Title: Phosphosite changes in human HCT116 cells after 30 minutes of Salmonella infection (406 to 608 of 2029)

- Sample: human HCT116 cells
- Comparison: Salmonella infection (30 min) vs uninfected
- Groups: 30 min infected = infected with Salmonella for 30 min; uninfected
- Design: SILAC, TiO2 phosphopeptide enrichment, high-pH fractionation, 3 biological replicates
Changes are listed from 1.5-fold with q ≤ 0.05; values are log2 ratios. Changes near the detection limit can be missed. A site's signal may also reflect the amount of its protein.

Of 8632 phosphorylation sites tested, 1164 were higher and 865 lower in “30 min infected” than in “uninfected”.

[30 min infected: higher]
gene	residue	accession	protein	log2 fold change
NPM3	S16	O75607	Nucleoplasmin-3	+1.8
CAMSAP3	S814	Q9P1Y5	Calmodulin-regulated spectrin-associated protein 3	+1.8
TFRC	S19	P02786	Transferrin receptor protein 1	+1.8
AKAP13	S2563	Q12802	A-kinase anchor protein 13	+1.8
TANK	S208	Q92844	TRAF family member-associated NF-kappa-B activator	+1.8
CEP170	S881	Q5SW79	Centrosomal protein of 170 kDa	+1.8
NUMA1	S2047	Q14980	Nuclear mitotic apparatus protein 1	+1.8
MORC3	S560	Q14149	MORC family CW-type zinc finger protein 3	+1.8
VPS26B	S304	Q4G0F5	Vacuolar protein sorting-associated protein 26B	+1.8
MAP2K4	S80	P45985	Dual specificity mitogen-activated protein kinase kinase 4	+1.8
OSBP	T332	P22059	Oxysterol-binding protein 1	+1.8
LMNA	S423	P02545	Prelamin-A/C	+1.8
TJAP1	S214	Q5JTD0	Tight junction-associated protein 1	+1.8
UBE3B	S419	Q7Z3V4	Ubiquitin-protein ligase E3B	+1.7
DCAF1	S979	Q9Y4B6	DDB1- and CUL4-associated factor 1	+1.7
ACIN1	S710	Q9UKV3	Apoptotic chromatin condensation inducer in the nucleus	+1.7
PAK2	S55	Q13177	Serine/threonine-protein kinase PAK 2	+1.7
CD44	S697	P16070	CD44 antigen	+1.7
RIF1	S1422	Q5UIP0	Telomere-associated protein RIF1	+1.7
NAV1	S1181	Q8NEY1	Neuron navigator 1	+1.7
MAP4K3	S329	Q8IVH8	Mitogen-activated protein kinase kinase kinase kinase	+1.7
EIF4EBP1	S83	Q13541	Eukaryotic translation initiation factor 4E-binding protein 1	+1.7
UBXN7	S280	O94888	UBX domain-containing protein 7	+1.7
TJP1	S1111	Q07157	Tight junction protein ZO-1	+1.7
BOD1L1	S635	Q8NFC6	Biorientation of chromosomes in cell division protein 1-like 1	+1.7
AHNAK2	S1710	Q8IVF2	Protein AHNAK2	+1.7
FAM83G	S650	A6ND36	Protein FAM83G	+1.7
DCBLD2	S606	Q96PD2	Discoidin, CUB and LCCL domain-containing protein 2	+1.7
PLPP3	S297	O14495	Phospholipid phosphatase 3	+1.7
AHNAK	S572	Q09666	Neuroblast differentiation-associated protein AHNAK	+1.7
MAP2K2	S23	P36507	Dual specificity mitogen-activated protein kinase kinase 2	+1.7
CAMSAP2	S1019	Q08AD1	Calmodulin-regulated spectrin-associated protein 2	+1.7
COIL	S487	P38432	Coilin	+1.7
VPS26B	S302	Q4G0F5	Vacuolar protein sorting-associated protein 26B	+1.7
GORASP2	T433	Q9H8Y8	Golgi reassembly-stacking protein 2	+1.7
ARHGEF2	S122	Q92974	Rho guanine nucleotide exchange factor 2	+1.7
SQSTM1	S355	Q13501	Sequestosome-1	+1.7
STX7	S129	O15400	Syntaxin-7	+1.7
ITPR3	S916	Q14573	Inositol 1,4,5-trisphosphate-gated calcium channel ITPR3	+1.7
LGALSL	S25	Q3ZCW2	Galectin	+1.7
SHTN1	S467	A0MZ66	Shootin-1	+1.7
KIAA1671	S1154	Q9BY89	Uncharacterized protein KIAA1671	+1.7
MED24	S862	O75448	Mediator of RNA polymerase II transcription subunit 24	+1.7
ARHGEF35	S450	A5YM69	Rho guanine nucleotide exchange factor 35	+1.7
SRRM2	S2272	Q9UQ35	Serine/arginine repetitive matrix protein 2	+1.7
CBX8	S256	Q9HC52	Chromobox protein homolog 8	+1.7
NUMA1	S1969	Q14980	Nuclear mitotic apparatus protein 1	+1.7
EPB41L5	S418	Q9HCM4	Band 4.1-like protein 5	+1.7
NR2C2	S219	P49116	Nuclear receptor subfamily 2 group C member 2	+1.6
TMEM230	S24	Q96A57	Transmembrane protein 230	+1.6
DENND4C	S1225	Q5VZ89	DENN domain-containing protein 4C	+1.6
TOM1	S160	O60784	Target of Myb1 membrane trafficking protein	+1.6
NHSL1	T862	Q5SYE7	NHS-like protein 1	+1.6
LIMA1	S741	Q9UHB6	LIM domain and actin-binding protein 1	+1.6
RALBP1	T27	Q15311	RalA-binding protein 1	+1.6
RIPK2	S531	O43353	Receptor-interacting serine/threonine-protein kinase 2	+1.6
GULP1	S211	Q9UBP9	PTB domain-containing engulfment adapter protein 1	+1.6
RBM14	S256	Q96PK6	RNA-binding protein 14	+1.6
CBL	S669	P22681	E3 ubiquitin-protein ligase CBL	+1.6
TMEM63B	S111	Q5T3F8	CSC1-like protein 2	+1.6
TMEM63B	S113 and/or S115	Q5T3F8	CSC1-like protein 2	+1.6
NBEAL2	S2739	Q6ZNJ1	Neurobeachin-like protein 2	+1.6
LSM14A	S178	Q8ND56	Protein LSM14 homolog A	+1.6
INPP5F	S940	Q9Y2H2	Phosphatidylinositide phosphatase SAC2	+1.6
JUND	S90	P17535	Transcription factor JunD	+1.6
CAD	S1406	P27708	CAD protein	+1.6
POLR1A	T357	O95602	DNA-directed RNA polymerase	+1.6
CHORDC1	T47	Q9UHD1	Cysteine and histidine-rich domain-containing protein 1	+1.6
PTPN1	S352	P18031	Tyrosine-protein phosphatase non-receptor type 1	+1.6
GATAD2B	S486	Q8WXI9	Transcriptional repressor p66-beta	+1.6
SEC16A	S559	O15027	Protein transport protein Sec16A	+1.6
BCL10	S138	O95999	B-cell lymphoma/leukemia 10	+1.6
PUF60	T314	Q9UHX1	Poly(U)-binding-splicing factor PUF60	+1.6
RTN4	S107	Q9NQC3	Reticulon-4	+1.6
SPAG9	S203	O60271	C-Jun-amino-terminal kinase-interacting protein 4	+1.6
LIMD1	S316	Q9UGP4	LIM domain-containing protein 1	+1.6
GAPVD1	S902	Q14C86	GTPase-activating protein and VPS9 domain-containing protein 1	+1.6
MPLKIP	S133	Q8TAP9	M-phase-specific PLK1-interacting protein	+1.6
ARHGEF12	S1176	Q9NZN5	Rho guanine nucleotide exchange factor 12	+1.6
BCR	S1264	P11274	Breakpoint cluster region protein	+1.6
CEP85	S17	Q6P2H3	Centrosomal protein of 85 kDa	+1.6
RPL34	S12	P49207	Large ribosomal subunit protein eL34	+1.6
ESPN	S647	B1AK53	Espin	+1.6
KIFAP3	S60	Q92845	Kinesin-associated protein 3	+1.6
PARD3	S692	Q8TEW0	Partitioning defective 3 homolog	+1.6
MLLT4	S1756	A8MQ02	Afadin	+1.6
CLIP2	S352	Q9UDT6	CAP-Gly domain-containing linker protein 2	+1.6
VPS50	S15	Q96JG6	Syndetin	+1.6
USP54	S1420	Q70EL1	Ubiquitin carboxyl-terminal hydrolase 54	+1.6
BRWD1	S696	Q9NSI6	Bromodomain and WD repeat-containing protein 1	+1.6
CAST	S366	P20810	Calpastatin	+1.6
PXN	S261	P49023	Paxillin	+1.5
SETX	T2474	Q7Z333	Probable helicase senataxin	+1.5
ASAP1	S1027	Q9ULH1	Arf-GAP with SH3 domain, ANK repeat and PH domain-containing protein 1	+1.5
KIAA1671	S749	Q9BY89	Uncharacterized protein KIAA1671	+1.5
INF2	S1136	Q27J81	Inverted formin-2	+1.5
TJP1	T1567	Q07157	Tight junction protein ZO-1	+1.5
KIF4A	S1225	O95239	Chromosome-associated kinesin KIF4A	+1.5
KIAA1671	S1224	Q9BY89	Uncharacterized protein KIAA1671	+1.5
TNRC18	S2771	O15417	Trinucleotide repeat-containing gene 18 protein	+1.5
TANK	S378	Q92844	TRAF family member-associated NF-kappa-B activator	+1.5

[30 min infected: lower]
gene	site	protein id	protein	log2 fold change
MARK2	S619	Q7KZI7	Serine/threonine-protein kinase MARK2	-1.3
MYC	S21	P01106	Myc proto-oncogene protein	-1.3
PPP1R35	S52	Q8TAP8	Protein phosphatase 1 regulatory subunit 35	-1.3
CEP131	S105	Q9UPN4	Centrosomal protein of 131 kDa	-1.3
AMOTL2	S166	Q9Y2J4	Angiomotin-like protein 2	-1.3
ANKLE2	S528	Q86XL3	Ankyrin repeat and LEM domain-containing protein 2	-1.3
KAT7	S57	O95251	Histone acetyltransferase KAT7	-1.3
PDLIM5	S137	Q96HC4	PDZ and LIM domain protein 5	-1.3
ARHGAP21	S616	Q5T5U3	Rho GTPase-activating protein 21	-1.3
ZFP91-CNTF	S83	A0A0A6YYC7	E3 ubiquitin-protein ligase ZFP91	-1.3
GAS2L1	S306	Q99501	GAS2-like protein 1	-1.3
PTPN12	S588	Q05209	Tyrosine-protein phosphatase non-receptor type 12	-1.3
WASF2	S308	Q9Y6W5	Actin-binding protein WASF2	-1.3
PAK6	S248	Q9NQU5	Serine/threonine-protein kinase PAK 6	-1.3
SLC43A3	S248	Q8NBI5	Solute carrier family 43 member 3	-1.3
SUPT6H	T1539	Q7KZ85	Transcription elongation factor SPT6	-1.3
TBC1D10B	S678	Q4KMP7	TBC1 domain family member 10B	-1.3
EPS8	T699	Q12929	Epidermal growth factor receptor kinase substrate 8	-1.3
PAK6	S347	Q9NQU5	Serine/threonine-protein kinase PAK 6	-1.3
EFHD2	S74	Q96C19	EF-hand domain-containing protein D2	-1.3
SIPA1L1	S1270	O43166	Signal-induced proliferation-associated 1-like protein 1	-1.3
RELB	S37	Q01201	Transcription factor RelB	-1.3
FAM83H	S647	Q6ZRV2	Protein FAM83H	-1.3
CIT	S440	O14578	Citron Rho-interacting kinase	-1.3
SMAD2	T8	Q15796	Mothers against decapentaplegic homolog 2	-1.3
TBC1D10B	S22	Q4KMP7	TBC1 domain family member 10B	-1.3
IRS2	S384	Q9Y4H2	Insulin receptor substrate 2	-1.3
CEP131	S89	Q9UPN4	Centrosomal protein of 131 kDa	-1.3
MKI67	S584	P46013	Proliferation marker protein Ki-67	-1.3
RSF1	S397	Q96T23	Remodeling and spacing factor 1	-1.2
MKI67	T1801	P46013	Proliferation marker protein Ki-67	-1.2
C6orf106	S141	Q5TH58	Inflammation and lipid regulator with UBA-like and NBR1-like domains	-1.2
PAXX	S152	Q9BUH6	Protein PAXX	-1.2
RSL1D1	T465	O76021	Ribosomal L1 domain-containing protein 1	-1.2
AKT1S1	S88	Q96B36	Proline-rich AKT1 substrate 1	-1.2
MAP1S	S731	Q66K74	Microtubule-associated protein 1S	-1.2
DTL	T429	Q9NZJ0	Denticleless protein homolog	-1.2
WEE1	S127	P30291	Wee1-like protein kinase	-1.2
TNKS1BP1	S1652	Q9C0C2	182 kDa tankyrase-1-binding protein	-1.2
SLC1A5	S535	Q15758	Neutral amino acid transporter B(0)	-1.2
CCDC86	S24	Q9H6F5	Coiled-coil domain-containing protein 86	-1.2
USP36	S546	Q9P275	Ubiquitin carboxyl-terminal hydrolase	-1.2
ADD3	S677	Q9UEY8	Gamma-adducin	-1.2
KIF20B	S1740	Q96Q89	Kinesin-like protein KIF20B	-1.2
XRN2	S445	Q9H0D6	5'-3' exoribonuclease 2	-1.2
CEP192	S2110	Q8TEP8	Centrosomal protein of 192 kDa	-1.2
CHAMP1	S436	Q96JM3	Chromosome alignment-maintaining phosphoprotein 1	-1.2
DNTTIP2	S434	Q5QJE6	Deoxynucleotidyltransferase terminal-interacting protein 2	-1.2
MARK2	S456	Q7KZI7	Serine/threonine-protein kinase MARK2	-1.2
PPP1R13L	S134	Q8WUF5	RelA-associated inhibitor	-1.2
SPTAN1	S1031	Q13813	Spectrin alpha chain, non-erythrocytic 1	-1.2
AKT1S1	S92	Q96B36	Proline-rich AKT1 substrate 1	-1.2
TRNP1	S224	Q6NT89	TMF-regulated nuclear protein 1	-1.2
RSL1D1	S427	O76021	Ribosomal L1 domain-containing protein 1	-1.2
POLR1G	S128	O15446	DNA-directed RNA polymerase I subunit RPA34	-1.2
MYC	S77	P01106	Myc proto-oncogene protein	-1.2
PER1	S811	O15534	Period circadian protein homolog 1	-1.2
ZNF326	S161	Q5BKZ1	DBIRD complex subunit ZNF326	-1.2
ZNF644	T165	Q9H582	Zinc finger protein 644	-1.2
ITGB4	S1521	P16144	Integrin beta-4	-1.2
GAS2L1	S297	Q99501	GAS2-like protein 1	-1.2
DNTTIP2	S330	Q5QJE6	Deoxynucleotidyltransferase terminal-interacting protein 2	-1.2
KIF4A	T1181	O95239	Chromosome-associated kinesin KIF4A	-1.2
NHSL3	S858	Q9P206	NHS-like protein 3	-1.2
EPB41L2	S614	O43491	Band 4.1-like protein 2	-1.2
GIPC1	T242	O14908	PDZ domain-containing protein GIPC1	-1.2
NFAT5	T241	O94916	Nuclear factor of activated T-cells 5	-1.2
EI24	S326	O14681	Etoposide-induced protein 2.4 homolog	-1.2
ORC6	T195	Q9Y5N6	Origin recognition complex subunit 6	-1.2
SMTN	S729	P53814	Smoothelin	-1.2
ITGB4	S1501	P16144	Integrin subunit beta 4	-1.2
CAP1	T307	Q01518	Adenylyl cyclase-associated protein 1	-1.2
SUPT6H	T1532	Q7KZ85	Transcription elongation factor SPT6	-1.2
SLCO4A1	T37	Q96BD0	Solute carrier organic anion transporter family member 4A1	-1.2
TSPYL2	S16	Q9H2G4	Testis-specific Y-encoded-like protein 2	-1.2
DIS3L2	S31	Q8IYB7	DIS3-like exonuclease 2	-1.2
CTNND1	T869	O60716	Catenin delta-1	-1.2
PPRC1	S301	Q5VV67	Peroxisome proliferator-activated receptor gamma coactivator-related protein 1	-1.2
ZNF185	S2	O15231	Zinc finger protein 185	-1.2
FOXK1	S223	P85037	Forkhead box protein K1	-1.2
MYBBP1A	S1241	Q9BQG0	Myb-binding protein 1A	-1.2
JPH1	S469	Q9HDC5	Junctophilin-1	-1.2
RANBP2/RGPD5	T2153	P49792	E3 SUMO-protein ligase RanBP2	-1.2
USP54	S1531	Q70EL1	Ubiquitin carboxyl-terminal hydrolase 54	-1.2
NCL	T121	P19338	Nucleolin	-1.2
PHLDB2	T898	Q86SQ0	Pleckstrin homology-like domain family B member 2	-1.2
STIM1	S512	Q13586	Stromal interaction molecule 1	-1.2
ZNF609	T746	O15014	Zinc finger protein 609	-1.2
SP2	S78	Q02086	Transcription factor Sp2	-1.2
MKI67	S579	P46013	Proliferation marker protein Ki-67	-1.2
TNS4	S253	Q8IZW8	Tensin-4	-1.2
BCAS3	S570	Q9H6U6	BCAS3 microtubule associated cell migration factor	-1.2
NCKIPSD	T181	Q9NZQ3	NCK-interacting protein with SH3 domain	-1.2
TNRC18	S991 and/or S999	O15417	Trinucleotide repeat-containing gene 18 protein	-1.2
TNRC18	S995	O15417	Trinucleotide repeat-containing gene 18 protein	-1.2
LMNB1	T20	P20700	Lamin-B1	-1.2
MAPK1IP1L	S15	Q8NDC0	MAPK-interacting and spindle-stabilizing protein-like	-1.2
RACGAP1	T580	Q9H0H5	Rac GTPase-activating protein 1	-1.2
EIF4EBP1	T68	Q13541	Eukaryotic translation initiation factor 4E-binding protein 1	-1.1
NFX1	S326	Q12986	Transcriptional repressor NF-X1	-1.1
TNS4	S350	Q8IZW8	Tensin-4	-1.1
DIP2A/DIP2B	T279	Q14689	Disco-interacting protein 2 homolog A	-1.1